**Pleurotus ostreatus Glycoside hydrolase family 3 protein (PLEOSDRAFT_1034680) [A0A067NUA1]**

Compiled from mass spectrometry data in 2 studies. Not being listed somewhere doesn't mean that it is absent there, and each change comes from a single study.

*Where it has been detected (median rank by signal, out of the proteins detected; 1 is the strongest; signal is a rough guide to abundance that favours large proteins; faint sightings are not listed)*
• cultured cells [rank 210 of 3500 (2 studies, 130 to 300)]

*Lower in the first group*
• Pleurotus ostreatus mycelium grown in submerged culture; xylose only vs glucose only as carbon source: 2.3-fold (n=2)
• Pleurotus ostreatus mycelium grown in submerged culture; 30% glucose/70% xylose vs glucose only as carbon source: 1.9-fold (n=2)